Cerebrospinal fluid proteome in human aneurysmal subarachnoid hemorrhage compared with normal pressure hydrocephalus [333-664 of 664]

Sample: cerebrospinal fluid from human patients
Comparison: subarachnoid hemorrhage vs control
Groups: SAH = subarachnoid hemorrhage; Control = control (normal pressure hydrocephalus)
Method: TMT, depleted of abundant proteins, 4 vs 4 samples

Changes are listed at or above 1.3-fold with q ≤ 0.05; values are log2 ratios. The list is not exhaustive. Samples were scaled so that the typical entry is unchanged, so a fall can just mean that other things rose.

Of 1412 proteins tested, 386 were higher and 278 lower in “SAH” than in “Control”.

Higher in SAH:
PPIA Peptidyl-prolyl cis-trans isomerase A — +1.1, 4/4 agree
YWHAZ 14-3-3 protein zeta/delta — +1.1, 4/4 agree
ANP32A Acidic leucine-rich nuclear phosphoprotein 32 family member A — +1.0, 4/4 agree
A2M Alpha-2-macroglobulin — +1.0, 4/4 agree
PPP1R7 Protein phosphatase 1 regulatory subunit 7 — +1.0, 4/4 agree
C8G Complement component C8 gamma chain — +1.0, 4/4 agree
PITPNA Phosphatidylinositol transfer protein alpha isoform — +1.0, 4/4 agree
HABP2 Factor VII-activating protease — +1.0, 4/4 agree
EFHD2 EF-hand domain-containing protein D2 — +1.0, 4/4 agree
BIN2 Bridging integrator 2 — +1.0, 4/4 agree
TPM3 Tropomyosin alpha-3 chain — +1.0, 4/4 agree
CFI Complement factor I — +1.0, 4/4 agree
CFB Complement factor B — +1.0, 4/4 agree
SELP P-selectin — +1.0, 4/4 agree
CCS Copper chaperone for superoxide dismutase — +1.0, 4/4 agree
VIM Vimentin — +1.0, 4/4 agree
ANGPTL3 Angiopoietin-related protein 3 — +1.0, 4/4 agree
ANXA1 Annexin A1 — +1.0, 4/4 agree
F11 Coagulation factor XI — +1.0, 4/4 agree
CRKL Crk-like protein — +1.0, 4/4 agree
HAPLN4 Hyaluronan and proteoglycan link protein 4 — +1.0, 4/4 agree
DDI2 Protein DDI1 homolog 2 — +1.0, 4/4 agree
UBA1 Ubiquitin-like modifier-activating enzyme 1 — +1.0, 4/4 agree
GALNS N-acetylgalactosamine-6-sulfatase — +1.0, 4/4 agree
GLO1 Lactoylglutathione lyase — +1.0, 4/4 agree
EEF2 Elongation factor 2 — +1.0, 4/4 agree
NME2 Nucleoside diphosphate kinase B — +1.0, 4/4 agree
DEFA1 Neutrophil defensin 1 — +1.0, 4/4 agree
F9 Coagulation factor IX — +1.0, 4/4 agree
HPX Hemopexin — +1.0, 4/4 agree
UGP2 UTP--glucose-1-phosphate uridylyltransferase — +1.0, 4/4 agree
H2AC4 Histone H2A type 1-B/E — +1.0, 4/4 agree
EEF1B2 Elongation factor 1-beta — +1.0, 4/4 agree
AOC3 Amine oxidase [copper-containing] 3 — +1.0, 4/4 agree
PLG Plasminogen — +1.0, 4/4 agree
EHD3 EH domain-containing protein 3 — +1.0, 4/4 agree
STIP1 Stress-induced-phosphoprotein 1 — +1.0, 4/4 agree
PSMB4 Proteasome subunit beta type-4 — +1.0, 4/4 agree
USP14 Ubiquitin carboxyl-terminal hydrolase 14 — +1.0, 4/4 agree
DPEP2 Dipeptidase 2 — +0.9, 4/4 agree
SPTBN1 Spectrin beta chain, non-erythrocytic 1 — +0.9, 4/4 agree
LSP1 Lymphocyte-specific protein 1 — +0.9, 4/4 agree
LASP1 LIM and SH3 domain protein 1 — +0.9, 4/4 agree
APOH Beta-2-glycoprotein 1 — +0.9, 4/4 agree
GDI2 Rab GDP dissociation inhibitor beta — +0.9, 4/4 agree
GCLC Glutamate--cysteine ligase catalytic subunit — +0.9, 4/4 agree
YWHAQ 14-3-3 protein theta — +0.9, 4/4 agree
APMAP Adipocyte plasma membrane-associated protein — +0.9, 4/4 agree
AHCY Adenosylhomocysteinase — +0.9, 4/4 agree
NHERF1 Na(+)/H(+) exchange regulatory cofactor NHE-RF1 — +0.9, 4/4 agree
TGFB1 Transforming growth factor beta-1 proprotein — +0.9, 4/4 agree
MASP1 Mannan-binding lectin serine protease 1 — +0.9, 4/4 agree
CP Ceruloplasmin — +0.9, 4/4 agree
VTN Vitronectin — +0.9, 4/4 agree
DPP4 Dipeptidyl peptidase 4 — +0.9, 4/4 agree
APEH Acylamino-acid-releasing enzyme — +0.9, 4/4 agree
TPM1 Tropomyosin alpha-1 chain — +0.9, 4/4 agree
SERPINF2 Alpha-2-antiplasmin — +0.9, 4/4 agree
F13A1 Coagulation factor XIII A chain — +0.9, 4/4 agree
SERPINA7 Thyroxine-binding globulin — +0.9, 4/4 agree
HSP90AA1 Heat shock protein HSP 90-alpha — +0.9, 4/4 agree
CA3 Carbonic anhydrase 3 — +0.9, 4/4 agree
LCN2 Neutrophil gelatinase-associated lipocalin — +0.9, 4/4 agree
PSMA7 Proteasome subunit alpha type-7 — +0.9, 4/4 agree
ST13 Hsc70-interacting protein — +0.9, 4/4 agree
ESD S-formylglutathione hydrolase — +0.9, 4/4 agree
ATRN Attractin — +0.9, 4/4 agree
HAGH Hydroxyacylglutathione hydrolase, mitochondrial — +0.9, 4/4 agree
PGK1 Phosphoglycerate kinase 1 — +0.9, 4/4 agree
SHBG Sex hormone-binding globulin — +0.9, 4/4 agree
FDPS Farnesyl pyrophosphate synthase — +0.9, 4/4 agree
CFHR2 Complement factor H-related protein 2 — +0.9, 4/4 agree
ARPC5 Actin-related protein 2/3 complex subunit 5 — +0.9, 4/4 agree
C9 Complement component C9 — +0.9, 4/4 agree
VCL Vinculin — +0.9, 4/4 agree
SNCA Alpha-synuclein — +0.9, 4/4 agree
IGFBP1 Insulin-like growth factor-binding protein 1 — +0.9, 4/4 agree
CAPS Calcyphosin — +0.9, 4/4 agree
PGLYRP2 N-acetylmuramoyl-L-alanine amidase — +0.9, 4/4 agree
F10 Coagulation factor X — +0.9, 4/4 agree
HINT1 Adenosine 5'-monophosphoramidase HINT1 — +0.9, 4/4 agree
RAB8A Ras-related protein Rab-8A — +0.9, 4/4 agree
PRDX5 Peroxiredoxin-5, mitochondrial — +0.9, 4/4 agree
FAH Fumarylacetoacetase — +0.9, 4/4 agree
PYGB Glycogen phosphorylase, brain form — +0.8, 4/4 agree
PLEC Plectin — +0.8, 4/4 agree
EEF1A1 Elongation factor 1-alpha 1 — +0.8, 4/4 agree
PCDH18 Protocadherin-18 — +0.8, 4/4 agree
TPD52L2 Tumor protein D54 — +0.8, 4/4 agree
TUBB2A Tubulin beta-2A chain — +0.8, 4/4 agree
RAP1B Ras-related protein Rap-1b — +0.8, 4/4 agree
CAST Calpastatin — +0.8, 4/4 agree
PLEK Pleckstrin — +0.8, 4/4 agree
PEPD Xaa-Pro dipeptidase — +0.8, 4/4 agree
LTF Lactotransferrin — +0.8, 4/4 agree
BPGM Bisphosphoglycerate mutase — +0.8, 4/4 agree
HMBS Porphobilinogen deaminase — +0.8, 4/4 agree
A1BG Alpha-1B-glycoprotein — +0.8, 4/4 agree
PROC Vitamin K-dependent protein C — +0.8, 4/4 agree
CAPZA1 F-actin-capping protein subunit alpha-1 — +0.8, 4/4 agree
ASGR2 Asialoglycoprotein receptor 2 — +0.8, 4/4 agree
ADGRF5 Adhesion G protein-coupled receptor F5 — +0.8, 4/4 agree
PRDX3 Thioredoxin-dependent peroxide reductase, mitochondrial — +0.8, 4/4 agree
APOL1 Apolipoprotein L1 — +0.8, 4/4 agree
XPNPEP1 Xaa-Pro aminopeptidase 1 — +0.8, 4/4 agree
CCT8 T-complex protein 1 subunit theta — +0.8, 4/4 agree
IGHA2 Immunoglobulin heavy constant alpha 2 — +0.8, 4/4 agree
LCP1 Plastin-2 — +0.8, 4/4 agree
PRKAR1A cAMP-dependent protein kinase type I-alpha regulatory subunit — +0.8, 4/4 agree
ADAMTSL4 ADAMTS-like protein 4 — +0.8, 4/4 agree
FLT4 Vascular endothelial growth factor receptor 3 — +0.8, 4/4 agree
SERPINA5 Plasma serine protease inhibitor — +0.8, 4/4 agree
FIS1 Mitochondrial fission 1 protein — +0.8, 4/4 agree
OLA1 Obg-like ATPase 1 — +0.8, 4/4 agree
AMY2A Pancreatic alpha-amylase — +0.8, 4/4 agree
CAPZB F-actin-capping protein subunit beta — +0.8, 4/4 agree
TBCA Tubulin-specific chaperone A — +0.8, 4/4 agree
LRG1 Leucine-rich alpha-2-glycoprotein — +0.8, 4/4 agree
CLIC1 Chloride intracellular channel protein 1 — +0.8, 4/4 agree
PSME1 Proteasome activator complex subunit 1 — +0.8, 4/4 agree
MIF Macrophage migration inhibitory factor — +0.8, 4/4 agree
SERPINA4 Kallistatin — +0.8, 4/4 agree
PCBP1 Poly(rC)-binding protein 1 — +0.8, 4/4 agree
F12 Coagulation factor XII — +0.8, 4/4 agree
ABHD14B Putative protein-lysine deacylase ABHD14B — +0.8, 4/4 agree
MYH9 Myosin-9 — +0.8, 4/4 agree
UBE2L3 Ubiquitin-conjugating enzyme E2 L3 — +0.8, 4/4 agree
CILP2 Cartilage intermediate layer protein 2 — +0.8, 4/4 agree
LAP3 Cytosol aminopeptidase — +0.8, 4/4 agree
PGLS 6-phosphogluconolactonase — +0.8, 4/4 agree
CNDP2 Cytosolic non-specific dipeptidase — +0.8, 4/4 agree
CST1 Cystatin-SN — +0.7, 4/4 agree
PON3 Serum paraoxonase/lactonase 3 — +0.7, 4/4 agree
PSMA5 Proteasome subunit alpha type-5 — +0.7, 4/4 agree
VWF von Willebrand factor — +0.7, 4/4 agree
ACTN4 Alpha-actinin-4 — +0.7, 4/4 agree
ATIC Bifunctional purine biosynthesis protein ATIC — +0.7, 4/4 agree
EIF5A Eukaryotic translation initiation factor 5A-1 — +0.7, 4/4 agree
CRHBP Corticotropin-releasing factor-binding protein — +0.7, 4/4 agree
TPT1 Translationally-controlled tumor protein — +0.7, 4/4 agree
ICAM3 Intercellular adhesion molecule 3 — +0.7, 4/4 agree
PECAM1 Platelet endothelial cell adhesion molecule — +0.7, 4/4 agree
FAP Prolyl endopeptidase FAP — +0.7, 4/4 agree
ADGRG6 Adhesion G-protein coupled receptor G6 — +0.7, 4/4 agree
SERPINC1 Antithrombin-III — +0.7, 4/4 agree
CDH5 Cadherin-5 — +0.7, 4/4 agree
SH3BGRL3 SH3 domain-binding glutamic acid-rich-like protein 3 — +0.7, 4/4 agree
ARG1 Arginase-1 — +0.7, 4/4 agree
MAP1A Microtubule-associated protein 1A — +0.7, 4/4 agree
YWHAB 14-3-3 protein beta/alpha — +0.7, 4/4 agree
GSTM2 Glutathione S-transferase Mu 2 — +0.7, 4/4 agree
C2 Complement C2 — +0.7, 4/4 agree
AKAP12 A-kinase anchor protein 12 — +0.7, 4/4 agree
CETP Cholesteryl ester transfer protein — +0.7, 4/4 agree
GSTO1 Glutathione S-transferase omega-1 — +0.7, 4/4 agree
BLVRA Biliverdin reductase A — +0.7, 4/4 agree
PCSK9 Proprotein convertase subtilisin/kexin type 9 — +0.7, 4/4 agree
H6PD GDH/6PGL endoplasmic bifunctional protein — +0.7, 4/4 agree
CPA4 Carboxypeptidase A4 — +0.7, 4/4 agree
HSPA4 Heat shock 70 kDa protein 4 — +0.7, 4/4 agree
CRYL1 Lambda-crystallin homolog — +0.7, 4/4 agree
LMNA Prelamin-A/C — +0.7, 4/4 agree
PGAM1 Phosphoglycerate mutase 1 — +0.7, 4/4 agree
HSPA1B Heat shock 70 kDa protein 1B — +0.7, 4/4 agree
PLXNB1 Plexin-B1 — +0.7, 4/4 agree
SELL L-selectin — +0.7, 4/4 agree
FCGR3A Low affinity immunoglobulin gamma Fc region receptor III-A — +0.7, 4/4 agree
DDAH1 N(G),N(G)-dimethylarginine dimethylaminohydrolase 1 — +0.7, 4/4 agree
F2 Prothrombin — +0.7, 4/4 agree
BLMH Bleomycin hydrolase — +0.6, 4/4 agree
UBE2D2 Ubiquitin-conjugating enzyme E2 D2 — +0.6, 4/4 agree
UCHL3 Ubiquitin carboxyl-terminal hydrolase isozyme L3 — +0.6, 4/4 agree
PSMB1 Proteasome subunit beta type-1 — +0.6, 4/4 agree
GRB2 Growth factor receptor-bound protein 2 — +0.6, 4/4 agree
F5 Coagulation factor V — +0.6, 4/4 agree
GPI Glucose-6-phosphate isomerase — +0.6, 4/4 agree
NUDT3 Diphosphoinositol polyphosphate phosphohydrolase 1 — +0.6, 4/4 agree
TBCB Tubulin-folding cofactor B — +0.6, 4/4 agree
SERPINA3 Alpha-1-antichymotrypsin — +0.6, 4/4 agree
RAD23B UV excision repair protein RAD23 homolog B — +0.6, 4/4 agree
HNRNPA1 Heterogeneous nuclear ribonucleoprotein A1 — +0.6, 4/4 agree
RNH1 Ribonuclease inhibitor — +0.6, 4/4 agree
S100A11 Protein S100-A11 — +0.6, 4/4 agree
JCHAIN Immunoglobulin J chain — +0.6, 4/4 agree
YWHAH 14-3-3 protein eta — +0.6, 4/4 agree
CBR1 Carbonyl reductase [NADPH] 1 — +0.6, 4/4 agree
LTA4H Leukotriene A-4 hydrolase — +0.6, 4/4 agree
C1QB Complement C1q subcomponent subunit B — +0.6, 4/4 agree
GSTM3 Glutathione S-transferase Mu 3 — +0.6, 4/4 agree
TMSB4X Thymosin beta-4 — +0.6, 4/4 agree
AHNAK Neuroblast differentiation-associated protein AHNAK — +0.6, 4/4 agree
PSMA3 Proteasome subunit alpha type-3 — +0.5, 4/4 agree
GLOD4 Glyoxalase domain-containing protein 4 — +0.5, 4/4 agree
PDCD6IP Programmed cell death 6-interacting protein — +0.5, 4/4 agree
DPP3 Dipeptidyl peptidase 3 — +0.5, 4/4 agree
EZR Ezrin — +0.5, 4/4 agree
DDAH2 Putative hydrolase DDAH2 — +0.5, 4/4 agree
PSMA4 Proteasome subunit alpha type-4 — +0.5, 4/4 agree
GPX3 Glutathione peroxidase 3 — +0.5, 4/4 agree
MSN Moesin — +0.5, 4/4 agree
RNASE2 Non-secretory ribonuclease — +0.5, 4/4 agree
PDGFRA Platelet-derived growth factor receptor alpha — +0.5, 4/4 agree
TNC Tenascin — +0.5, 4/4 agree
ANP32B Acidic leucine-rich nuclear phosphoprotein 32 family member B — +0.5, 4/4 agree
C4B Complement C4-B — +0.5, 4/4 agree
HSP90AB1 Heat shock protein HSP 90-beta — +0.5, 4/4 agree
CRYZ Quinone oxidoreductase — +0.5, 4/4 agree
MPI Mannose-6-phosphate isomerase — +0.5, 4/4 agree
CDH15 Cadherin-15 — +0.5, 4/4 agree
FN1 Fibronectin — +0.5, 4/4 agree
B4GALT1 Beta-1,4-galactosyltransferase 1 — +0.5, 4/4 agree
NIF3L1 NIF3-like protein 1 — +0.5, 4/4 agree
WDR1 WD repeat-containing protein 1 — +0.5, 4/4 agree
MAT2A S-adenosylmethionine synthase isoform type-2 — +0.4, 4/4 agree
ICAM1 Intercellular adhesion molecule 1 — +0.4, 4/4 agree
ANXA2P2 Putative annexin A2-like protein — +0.4, 4/4 agree
COTL1 Coactosin-like protein — +0.4, 4/4 agree
HK1 Hexokinase-1 — +0.4, 4/4 agree
FSCN1 Fascin — +0.4, 4/4 agree
DAP Death-associated protein 1 — +0.4, 4/4 agree

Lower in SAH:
FAM3C Protein FAM3C — -0.7, 4/4 agree
GOLM1 Golgi membrane protein 1 — -0.7, 4/4 agree
LAYN Layilin — -0.7, 4/4 agree
ANGPTL7 Angiopoietin-related protein 7 — -0.7, 4/4 agree
C1QTNF3 Complement C1q tumor necrosis factor-related protein 3 — -0.7, 4/4 agree
ENPP5 Ectonucleotide pyrophosphatase/phosphodiesterase family member 5 — -0.7, 4/4 agree
DIPK2B Divergent protein kinase domain 2B — -0.7, 4/4 agree
EFEMP1 EGF-containing fibulin-like extracellular matrix protein 1 — -0.7, 4/4 agree
SOD3 Extracellular superoxide dismutase [Cu-Zn] — -0.7, 4/4 agree
GALNT1 Polypeptide N-acetylgalactosaminyltransferase 1 — -0.7, 4/4 agree
GALNT16 Polypeptide N-acetylgalactosaminyltransferase 16 — -0.7, 4/4 agree
KIAA0319L Dyslexia-associated protein KIAA0319-like protein — -0.7, 4/4 agree
TNR Tenascin-R — -0.7, 4/4 agree
ICOSLG ICOS ligand — -0.7, 4/4 agree
CLSTN3 Calsyntenin-3 — -0.7, 4/4 agree
B4GAT1 Beta-1,4-glucuronyltransferase 1 — -0.7, 4/4 agree
CNTN2 Contactin-2 — -0.7, 4/4 agree
PAM Peptidyl-glycine alpha-amidating monooxygenase — -0.7, 4/4 agree
MEGF8 Multiple epidermal growth factor-like domains protein 8 — -0.7, 4/4 agree
CD248 Endosialin — -0.7, 4/4 agree
ACAN Aggrecan core protein — -0.7, 4/4 agree
PRKCSH Glucosidase 2 subunit beta — -0.6, 4/4 agree
CCN3 CCN family member 3 — -0.6, 4/4 agree
SPOCK3 Testican-3 — -0.6, 4/4 agree
CNTN6 Contactin-6 — -0.6, 4/4 agree
GAS6 Growth arrest-specific protein 6 — -0.6, 4/4 agree
DCHS1 Protocadherin-16 — -0.6, 4/4 agree
IGF2 Insulin-like growth factor 2 — -0.6, 4/4 agree
SPON1 Spondin-1 — -0.6, 4/4 agree
CDH8 Cadherin-8 — -0.6, 4/4 agree
MCFD2 Multiple coagulation factor deficiency protein 2 — -0.6, 4/4 agree
COL18A1 Collagen alpha-1(XVIII) chain — -0.6, 4/4 agree
COL4A2 Collagen alpha-2(IV) chain — -0.6, 4/4 agree
GLG1 Golgi apparatus protein 1 — -0.6, 4/4 agree
MRC1 Macrophage mannose receptor 1 — -0.6, 4/4 agree
FCGBP IgGFc-binding protein — -0.6, 4/4 agree
PRCP Lysosomal Pro-X carboxypeptidase — -0.6, 4/4 agree
PTPRD Receptor-type tyrosine-protein phosphatase delta — -0.6, 4/4 agree
SERPINB6 Serpin B6 — -0.6, 4/4 agree
LRP8 Low-density lipoprotein receptor-related protein 8 — -0.6, 4/4 agree
FLRT1 Leucine-rich repeat transmembrane protein FLRT1 — -0.6, 4/4 agree
SORT1 Sortilin — -0.6, 4/4 agree
LAMC1 Laminin subunit gamma-1 — -0.6, 4/4 agree
CPVL Probable serine carboxypeptidase CPVL — -0.6, 4/4 agree
CDH22 Cadherin-22 — -0.6, 4/4 agree
LRRN1 Leucine-rich repeat neuronal protein 1 — -0.6, 4/4 agree
MSTN Growth/differentiation factor 8 — -0.6, 4/4 agree
APOE Apolipoprotein E — -0.6, 4/4 agree
DTD1 D-aminoacyl-tRNA deacylase 1 — -0.6, 4/4 agree
CTSO Cathepsin O — -0.6, 4/4 agree
VCAN Versican core protein — -0.6, 4/4 agree
MSLN Mesothelin — -0.6, 4/4 agree
ADAM9 Disintegrin and metalloproteinase domain-containing protein 9 — -0.6, 4/4 agree
CUTA Protein CutA — -0.6, 4/4 agree
IFI30 Gamma-interferon-inducible lysosomal thiol reductase — -0.6, 4/4 agree
PCDHGC3 Protocadherin gamma-C3 — -0.6, 4/4 agree
CNPY3 Protein canopy homolog 3 — -0.6, 4/4 agree
NEU1 Sialidase-1 — -0.6, 4/4 agree
IGFBP5 Insulin-like growth factor-binding protein 5 — -0.6, 4/4 agree
SLC38A10 Solute carrier family 38 member 10 — -0.6, 4/4 agree
DNER Delta and Notch-like epidermal growth factor-related receptor — -0.6, 4/4 agree
POMGNT1 Protein O-linked-mannose beta-1,2-N-acetylglucosaminyltransferase 1 — -0.6, 4/4 agree
APOD Apolipoprotein D — -0.6, 4/4 agree
ENPP2 Autotaxin — -0.6, 4/4 agree
TGFBR3 Transforming growth factor beta receptor type 3 — -0.6, 4/4 agree
OLFML3 Olfactomedin-like protein 3 — -0.6, 4/4 agree
FZD7 Frizzled-7 — -0.6, 4/4 agree
DAG1 Dystroglycan 1 — -0.6, 4/4 agree
CPD Carboxypeptidase D — -0.6, 4/4 agree
NDRG2 Protein NDRG2 — -0.6, 4/4 agree
LILRB4 Leukocyte immunoglobulin-like receptor subfamily B member 4 — -0.6, 4/4 agree
LMAN2 Vesicular integral-membrane protein VIP36 — -0.5, 4/4 agree
PRRT3 Proline-rich transmembrane protein 3 — -0.5, 4/4 agree
PLD4 5'-3' exonuclease PLD4 — -0.5, 4/4 agree
LAMB2 Laminin subunit beta-2 — -0.5, 4/4 agree
PLXDC2 Plexin domain-containing protein 2 — -0.5, 4/4 agree
TMEM132A Transmembrane protein 132A — -0.5, 4/4 agree
UNC5B Netrin receptor UNC5B — -0.5, 4/4 agree
PEBP4 Phosphatidylethanolamine-binding protein 4 — -0.5, 4/4 agree
DKK3 Dickkopf-related protein 3 — -0.5, 4/4 agree
MGAT1 Alpha-1,3-mannosyl-glycoprotein 2-beta-N-acetylglucosaminyltransferase — -0.5, 4/4 agree
MMP2 72 kDa type IV collagenase — -0.5, 4/4 agree
NRP2 Neuropilin-2 — -0.5, 4/4 agree
MYDGF Myeloid-derived growth factor — -0.5, 4/4 agree
ST6GAL2 Beta-galactoside alpha-2,6-sialyltransferase 2 — -0.5, 4/4 agree
MLEC Malectin — -0.5, 4/4 agree
CNTN4 Contactin-4 — -0.5, 4/4 agree
PAPLN Papilin — -0.5, 4/4 agree
FSTL1 Follistatin-related protein 1 — -0.5, 4/4 agree
KLK11 Kallikrein-11 — -0.5, 4/4 agree
FBLN1 Fibulin-1 — -0.5, 4/4 agree
SEMA4B Semaphorin-4B — -0.5, 4/4 agree
GALNT7 N-acetylgalactosaminyltransferase 7 — -0.5, 4/4 agree
MRC2 C-type mannose receptor 2 — -0.5, 4/4 agree
CDH6 Cadherin-6 — -0.5, 4/4 agree
SEMA3G Semaphorin-3G — -0.5, 4/4 agree
PLXNB2 Plexin-B2 — -0.5, 4/4 agree
NOTCH1 Neurogenic locus notch homolog protein 1 — -0.5, 4/4 agree
LAMA2 Laminin subunit alpha-2 — -0.5, 4/4 agree
DNAJC3 DnaJ homolog subfamily C member 3 — -0.5, 4/4 agree
SPRING1 SREBP regulating gene protein — -0.5, 4/4 agree
LTBP3 Latent-transforming growth factor beta-binding protein 3 — -0.5, 4/4 agree
AGA N(4)-(beta-N-acetylglucosaminyl)-L-asparaginase — -0.4, 4/4 agree
LAMB1 Laminin subunit beta-1 — -0.4, 4/4 agree
LTBP4 Latent-transforming growth factor beta-binding protein 4 — -0.4, 4/4 agree
PLAUR Urokinase plasminogen activator surface receptor — -0.4, 4/4 agree
ENDOD1 Endonuclease domain-containing 1 protein — -0.4, 4/4 agree
HSPG2 Basement membrane-specific heparan sulfate proteoglycan core protein — -0.4, 4/4 agree
NOTCH3 Neurogenic locus notch homolog protein 3 — -0.4, 4/4 agree
AXL Tyrosine-protein kinase receptor UFO — -0.4, 4/4 agree
IGSF8 Immunoglobulin superfamily member 8 — -0.4, 4/4 agree
SGCE Epsilon-sarcoglycan — -0.4, 4/4 agree